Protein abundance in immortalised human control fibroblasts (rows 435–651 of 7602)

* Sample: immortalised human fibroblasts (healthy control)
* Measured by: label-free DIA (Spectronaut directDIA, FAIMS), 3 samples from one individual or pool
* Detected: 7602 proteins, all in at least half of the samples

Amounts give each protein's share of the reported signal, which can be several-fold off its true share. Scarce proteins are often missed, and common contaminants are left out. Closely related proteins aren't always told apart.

PDHB (Pyruvate dehydrogenase E1 component subunit beta, mitochondrial) [P11177]: 0.04%; MCM5 (DNA replication licensing factor MCM5) [P33992]: 0.04%; PPP2CB (Serine/threonine-protein phosphatase 2A catalytic subunit beta isoform) [P62714]: 0.039%; AP2M1 (AP-2 complex subunit mu) [Q96CW1]: 0.039%; HSPA4 (Heat shock 70 kDa protein 4) [P34932]: 0.039%; ACLY (ATP-citrate synthase) [P53396]: 0.039%; CAPZA2 (F-actin-capping protein subunit alpha-2) [P47755]: 0.039%; NOP56 (Nucleolar protein 56) [O00567]: 0.039%; RSL1D1 (Ribosomal L1 domain-containing protein 1) [O76021]: 0.038%; PABPN1 (Polyadenylate-binding protein 2) [Q86U42]: 0.038%.
AK2 (Adenylate kinase 2, mitochondrial) [P54819]: 0.038%; RBM14 (RNA-binding protein 14) [Q96PK6]: 0.038%; EIF3C (Eukaryotic translation initiation factor 3 subunit C) [Q99613]: 0.038%; SF3B3 (Splicing factor 3B subunit 3) [Q15393]: 0.038%; EIF3F (Eukaryotic translation initiation factor 3 subunit F) [O00303]: 0.038%; RAB6A (Ras-related protein Rab-6A) [P20340]: 0.038%; ACTC1 (Actin, alpha cardiac muscle 1) [P68032]: 0.038%; SF3B2 (Splicing factor 3B subunit 2) [Q13435]: 0.038%; DNAJB11 (DnaJ homolog subfamily B member 11) [Q9UBS4]: 0.038%; DLD (Dihydrolipoyl dehydrogenase, mitochondrial) [P09622]: 0.038%.
FEN1 (Flap endonuclease 1) [P39748]: 0.038%; SMARCA5 (SWI/SNF-related matrix-associated actin-dependent regulator of chromatin subfamily A member 5) [O60264]: 0.037%; RPS27L (Ribosomal protein eS27-like) [Q71UM5]: 0.037%; CNN3 (Calponin-3) [Q15417]: 0.037%; NSDHL (Sterol-4-alpha-carboxylate 3-dehydrogenase, decarboxylating) [Q15738]: 0.037%; ERLIN2 (Erlin-2) [O94905]: 0.037%; NT5E (5'-nucleotidase) [P21589]: 0.037%; RPL35 (Large ribosomal subunit protein uL29) [P42766]: 0.037%; MARCKS (Myristoylated alanine-rich C-kinase substrate) [P29966]: 0.037%; PSMB2 (Proteasome subunit beta type-2) [P49721]: 0.037%.
GNS (N-acetylglucosamine-6-sulfatase) [P15586]: 0.036%; SARNP (SAP domain-containing ribonucleoprotein) [P82979]: 0.036%; ESYT1 (Extended synaptotagmin-1) [Q9BSJ8]: 0.036%; TMEM43 (Transmembrane protein 43) [Q9BTV4]: 0.036%; GDI2 (Rab GDP dissociation inhibitor beta) [P50395]: 0.036%; SNRPA1 (U2 small nuclear ribonucleoprotein A') [P09661]: 0.036%; HNRNPUL1 (Heterogeneous nuclear ribonucleoprotein U-like protein 1) [Q9BUJ2]: 0.036%; RAB14 (Ras-related protein Rab-14) [P61106]: 0.036%; YWHAH (14-3-3 protein eta) [Q04917]: 0.036%; SUPT16H (FACT complex subunit SPT16) [Q9Y5B9]: 0.036%.
ALCAM (CD166 antigen) [Q13740]: 0.036%; PSIP1 (PC4 and SFRS1-interacting protein) [O75475]: 0.036%; SSRP1 (FACT complex subunit SSRP1) [Q08945]: 0.036%; STMN1 (Stathmin) [P16949]: 0.036%; ITGA3 (Integrin alpha-3) [P26006]: 0.036%; FKBP2 (Peptidyl-prolyl cis-trans isomerase FKBP2) [P26885]: 0.036%; ERO1A (ERO1-like protein alpha) [Q96HE7]: 0.036%; THRAP3 (Thyroid hormone receptor-associated protein 3) [Q9Y2W1]: 0.035%; CTNNA1 (Catenin alpha-1) [P35221]: 0.035%; MKI67 (Proliferation marker protein Ki-67) [P46013]: 0.035%.
CSE1L (Exportin-2) [P55060]: 0.035%; P4HA2 (Prolyl 4-hydroxylase subunit alpha-2) [O15460]: 0.035%; PPP2R1A (Serine/threonine-protein phosphatase 2A 65 kDa regulatory subunit A alpha isoform) [P30153]: 0.035%; MYBBP1A (Myb-binding protein 1A) [Q9BQG0]: 0.035%; EIF3D (Eukaryotic translation initiation factor 3 subunit D) [O15371]: 0.035%; MAP4 (Microtubule-associated protein 4) [P27816]: 0.035%; TRAP1 (Heat shock protein 75 kDa, mitochondrial) [Q12931]: 0.035%; MYO1B (Unconventional myosin-Ib) [O43795]: 0.035%; HSD17B12 (Very-long-chain 3-oxoacyl-CoA reductase) [Q53GQ0]: 0.035%; CTSZ (Cathepsin Z) [Q9UBR2]: 0.035%.
VDAC3 (Non-selective voltage-gated ion channel VDAC3) [Q9Y277]: 0.035%; DDX39A (ATP-dependent RNA helicase DDX39A) [O00148]: 0.035%; HSD17B4 (Peroxisomal multifunctional enzyme type 2) [P51659]: 0.035%; HADH (Hydroxyacyl-coenzyme A dehydrogenase, mitochondrial) [Q16836]: 0.035%; ECHS1 (Enoyl-CoA hydratase, mitochondrial) [P30084]: 0.035%; EIF3B (Eukaryotic translation initiation factor 3 subunit B) [P55884]: 0.035%; SNRNP40 (U5 small nuclear ribonucleoprotein 40 kDa protein) [Q96DI7]: 0.035%; RBM3 (RNA-binding protein 3) [P98179]: 0.034%; SSB (Lupus La protein) [P05455]: 0.034%; RANGAP1 (Ran GTPase-activating protein 1) [P46060]: 0.034%.
RPL32 (Large ribosomal subunit protein eL32) [P62910]: 0.034%; FKBP9 (Peptidyl-prolyl cis-trans isomerase FKBP9) [O95302]: 0.034%; CLPX (ATP-dependent clpX-like chaperone, mitochondrial) [O76031]: 0.034%; ZYX (Zyxin) [Q15942]: 0.034%; PRPF8 (Pre-mRNA-processing-splicing factor 8) [Q6P2Q9]: 0.034%; ERP44 (Endoplasmic reticulum resident protein 44) [Q9BS26]: 0.034%; CACYBP (Calcyclin-binding protein) [Q9HB71]: 0.034%; PUF60 (Poly(U)-binding-splicing factor PUF60) [Q9UHX1]: 0.034%; ATP5MG (ATP synthase F(0) complex subunit g, mitochondrial) [O75964]: 0.034%; TOMM40 (Mitochondrial import receptor subunit TOM40 homolog) [O96008]: 0.034%.
NAP1L1 (Nucleosome assembly protein 1-like 1) [P55209]: 0.034%; AIFM1 (Apoptosis-inducing factor 1, mitochondrial) [O95831]: 0.033%; PSMA5 (Proteasome subunit alpha type-5) [P28066]: 0.033%; CAPRIN1 (Caprin-1) [Q14444]: 0.033%; SCARB2 (Lysosome membrane protein 2) [Q14108]: 0.033%; PHGDH (D-3-phosphoglycerate dehydrogenase) [O43175]: 0.033%; TMX3 (Protein disulfide-isomerase TMX3) [Q96JJ7]: 0.033%; DPYSL2 (Dihydropyrimidinase-related protein 2) [Q16555]: 0.033%; SF3A3 (Splicing factor 3A subunit 3) [Q12874]: 0.033%; UBE2N (Ubiquitin-conjugating enzyme E2 N) [P61088]: 0.033%.
PAICS (Bifunctional phosphoribosylaminoimidazole carboxylase/phosphoribosylaminoimidazole succinocarboxamide synthetase) [P22234]: 0.033%; STAT1 (Signal transducer and activator of transcription 1-alpha/beta) [P42224]: 0.033%; SDHA (Succinate dehydrogenase [ubiquinone] flavoprotein subunit, mitochondrial) [P31040]: 0.033%; LGALS3 (Galectin-3) [P17931]: 0.033%; GPI (Glucose-6-phosphate isomerase) [P06744]: 0.033%; HDLBP (Vigilin) [Q00341]: 0.033%; TMED9 (Transmembrane emp24 domain-containing protein 9) [Q9BVK6]: 0.033%; ELOB (Elongin-B) [Q15370]: 0.033%; NDUFS3 (NADH dehydrogenase [ubiquinone] iron-sulfur protein 3, mitochondrial) [O75489]: 0.033%; RAB32 (Ras-related protein Rab-32) [Q13637]: 0.033%.
PLOD3 (Multifunctional procollagen lysine hydroxylase and glycosyltransferase LH3) [O60568]: 0.033%; GTF2I (General transcription factor II-I) [P78347]: 0.033%; SFXN1 (Sideroflexin-1) [Q9H9B4]: 0.033%; CBX3 (Chromobox protein homolog 3) [Q13185]: 0.033%; COPA (Coatomer subunit alpha) [P53621]: 0.033%; ENO2 (Gamma-enolase) [P09104]: 0.032%; RAB2A (Ras-related protein Rab-2A) [P61019]: 0.032%; H1-10 (Histone H1.10) [Q92522]: 0.032%; DDX1 (ATP-dependent RNA helicase DDX1) [Q92499]: 0.032%; YWHAG (14-3-3 protein gamma) [P61981]: 0.032%.
ETFB (Electron transfer flavoprotein subunit beta) [P38117]: 0.032%; MDH1 (Malate dehydrogenase, cytoplasmic) [P40925]: 0.032%; NDUFA4 (Cytochrome c oxidase subunit NDUFA4) [O00483]: 0.032%; GNG12 (Guanine nucleotide-binding protein G(I)/G(S)/G(O) subunit gamma-12) [Q9UBI6]: 0.032%; EIF3E (Eukaryotic translation initiation factor 3 subunit E) [P60228]: 0.032%; GRPEL1 (GrpE protein homolog 1, mitochondrial) [Q9HAV7]: 0.032%; HM13 (Signal peptide peptidase) [Q8TCT9]: 0.032%; GSTP1 (Glutathione S-transferase P) [P09211]: 0.032%; RPL13A (Large ribosomal subunit protein uL13) [P40429]: 0.031%; SF3A1 (Splicing factor 3A subunit 1) [Q15459]: 0.031%.
GALNT2 (Polypeptide N-acetylgalactosaminyltransferase 2) [Q10471]: 0.031%; DYNC1H1 (Cytoplasmic dynein 1 heavy chain 1) [Q14204]: 0.031%; NRAS (GTPase NRas) [P01111]: 0.031%; GNAS (Guanine nucleotide-binding protein G(s) subunit alpha isoforms XLas) [Q5JWF2]: 0.031%; NOP2 (28S rRNA (cytosine(4447)-C(5))-methyltransferase) [P46087]: 0.031%; PTGES3 (Prostaglandin E synthase 3) [Q15185]: 0.031%; GNA11 (Guanine nucleotide-binding protein subunit alpha-11) [P29992]: 0.031%; BUB3 (Mitotic checkpoint protein BUB3) [O43684]: 0.031%; ANPEP (Aminopeptidase N) [P15144]: 0.031%; SNRNP200 (U5 small nuclear ribonucleoprotein 200 kDa helicase) [O75643]: 0.031%.
PTK7 (Inactive tyrosine-protein kinase 7) [Q13308]: 0.031%; RBBP7 (Histone-binding protein RBBP7) [Q16576]: 0.031%; SERBP1 (SERPINE1 mRNA-binding protein 1) [Q8NC51]: 0.031%; P3H1 (Prolyl 3-hydroxylase 1) [Q32P28]: 0.031%; ATP5F1D (ATP synthase F(1) complex subunit delta, mitochondrial) [P30049]: 0.031%; LSS (Lanosterol synthase) [P48449]: 0.03%; IDH2 (Isocitrate dehydrogenase [NADP], mitochondrial) [P48735]: 0.03%; ACAT2 (Acetyl-CoA acetyltransferase, cytosolic) [Q9BWD1]: 0.03%; MT-CO2 (Cytochrome c oxidase subunit 2) [P00403]: 0.03%; NME1 (Nucleoside diphosphate kinase A) [P15531]: 0.03%.
TALDO1 (Transaldolase) [P37837]: 0.03%; PES1 (Pescadillo homolog) [O00541]: 0.03%; PGD (6-phosphogluconate dehydrogenase, decarboxylating) [P52209]: 0.03%; SLC25A11 (Mitochondrial 2-oxoglutarate/malate carrier protein) [Q02978]: 0.03%; RBMX (RNA-binding motif protein, X chromosome) [P38159]: 0.03%; COPB2 (Coatomer subunit beta') [P35606]: 0.03%; SAR1A (Small COPII coat GTPase SAR1A) [Q9NR31]: 0.03%; ACSL3 (Fatty acid CoA ligase Acsl3) [O95573]: 0.029%; EIF2S2 (Eukaryotic translation initiation factor 2 subunit 2) [P20042]: 0.029%; MCM2 (DNA replication licensing factor MCM2) [P49736]: 0.029%.
DARS1 (Aspartate--tRNA ligase, cytoplasmic) [P14868]: 0.029%; TOP2B (DNA topoisomerase 2-beta) [Q02880]: 0.029%; RPL38 (Large ribosomal subunit protein eL38) [P63173]: 0.029%; HNRNPH2 (Heterogeneous nuclear ribonucleoprotein H2) [P55795]: 0.029%; PSMB6 (Proteasome subunit beta type-6) [P28072]: 0.029%; APEX1 (DNA repair nuclease/redox regulator APEX1) [P27695]: 0.029%; RANBP1 (Ran-specific GTPase-activating protein) [P43487]: 0.029%; TOMM22 (Mitochondrial import receptor subunit TOM22 homolog) [Q9NS69]: 0.029%; CD47 (Leukocyte surface antigen CD47) [Q08722]: 0.029%; PPP1CB (Serine/threonine-protein phosphatase PP1-beta catalytic subunit) [P62140]: 0.029%.
MX1 (Interferon-induced GTP-binding protein Mx1) [P20591]: 0.029%; SNRPC (U1 small nuclear ribonucleoprotein C) [P09234]: 0.029%; RTCB (RNA-splicing ligase RtcB homolog) [Q9Y3I0]: 0.029%; PARK7 (Parkinson disease protein 7) [Q99497]: 0.028%; CSPG4 (Chondroitin sulfate proteoglycan 4) [Q6UVK1]: 0.028%; HSD17B10 (3-hydroxyacyl-CoA dehydrogenase type-2) [Q99714]: 0.028%; ARPC2 (Actin-related protein 2/3 complex subunit 2) [O15144]: 0.028%; TXNDC12 (Thioredoxin domain-containing protein 12) [O95881]: 0.028%; UQCRC2 (Cytochrome b-c1 complex subunit 2, mitochondrial) [P22695]: 0.028%; CBX5 (Chromobox protein homolog 5) [P45973]: 0.028%.
COPB1 (Coatomer subunit beta) [P53618]: 0.028%; NASP (Nuclear autoantigenic sperm protein) [P49321]: 0.028%; PRKAR1A (cAMP-dependent protein kinase type I-alpha regulatory subunit) [P10644]: 0.028%; SRPRA (Signal recognition particle receptor subunit alpha) [P08240]: 0.028%; ACTR1A (Alpha-centractin) [P61163]: 0.028%; IFITM3 (Interferon-induced transmembrane protein 3) [Q01628]: 0.028%; TNPO1 (Transportin-1) [Q92973]: 0.028%; MTREX (Exosome RNA helicase MTR4) [P42285]: 0.028%; DAD1 (Dolichyl-diphosphooligosaccharide--protein glycosyltransferase subunit DAD1) [P61803]: 0.028%; CDC42 (Cell division control protein 42 homolog) [P60953]: 0.028%.
TPR (Nucleoprotein TPR) [P12270]: 0.028%; TMEM33 (Transmembrane protein 33) [P57088]: 0.028%; ARCN1 (Coatomer subunit delta) [P48444]: 0.028%; MTDH (Protein LYRIC) [Q86UE4]: 0.027%; GGH (Gamma-glutamyl hydrolase) [Q92820]: 0.027%; VPS35 (Vacuolar protein sorting-associated protein 35) [Q96QK1]: 0.027%; UHRF1 (E3 ubiquitin-protein ligase UHRF1) [Q96T88]: 0.027%; EPB41L2 (Band 4.1-like protein 2) [O43491]: 0.027%; SUCLA2 (Succinate--CoA ligase [ADP-forming] subunit beta, mitochondrial) [Q9P2R7]: 0.027%; HACD3 (Very-long-chain (3R)-3-hydroxyacyl-CoA dehydratase 3) [Q9P035]: 0.027%.
F3 (Tissue factor) [P13726]: 0.027%; RPS29 (Small ribosomal subunit protein uS14) [P62273]: 0.027%; FKBP11 (Peptidyl-prolyl cis-trans isomerase FKBP11) [Q9NYL4]: 0.027%; CYCS (Cytochrome c) [P99999]: 0.027%; HSPH1 (Heat shock protein 105 kDa) [Q92598]: 0.027%; IFI16 (Gamma-interferon-inducible protein 16) [Q16666]: 0.027%; DNAJA1 (DnaJ homolog subfamily A member 1) [P31689]: 0.027%; CTNND1 (Catenin delta-1) [O60716]: 0.027%; RAB3B (Ras-related protein Rab-3B) [P20337]: 0.027%; BCLAF1 (Bcl-2-associated transcription factor 1) [Q9NYF8]: 0.027%.
NAP1L4 (Nucleosome assembly protein 1-like 4) [Q99733]: 0.027%; CNP (2',3'-cyclic-nucleotide 3'-phosphodiesterase) [P09543]: 0.027%; PSMA3 (Proteasome subunit alpha type-3) [P25788]: 0.027%; LSM3 (U6 snRNA-associated Sm-like protein LSm3) [P62310]: 0.027%; EIF6 (Eukaryotic translation initiation factor 6) [P56537]: 0.027%; SLC2A1 (Solute carrier family 2, facilitated glucose transporter member 1) [P11166]: 0.027%; DDX18 (ATP-dependent RNA helicase DDX18) [Q9NVP1]: 0.027%; CDC37 (Hsp90 co-chaperone Cdc37) [Q16543]: 0.027%; PML (Protein PML) [P29590]: 0.026%; MBNL1 (Muscleblind-like protein 1) [Q9NR56]: 0.026%.
NOMO2 (BOS complex subunit NOMO2) [Q5JPE7]: 0.026%; PSMA4 (Proteasome subunit alpha type-4) [P25789]: 0.026%; CORO1B (Coronin-1B) [Q9BR76]: 0.026%; PFKP (ATP-dependent 6-phosphofructokinase, platelet type) [Q01813]: 0.026%; RUVBL1 (RuvB-like 1) [Q9Y265]: 0.026%; PRDX2 (Peroxiredoxin-2) [P32119]: 0.026%; PSMA2 (Proteasome subunit alpha type-2) [P25787]: 0.026%.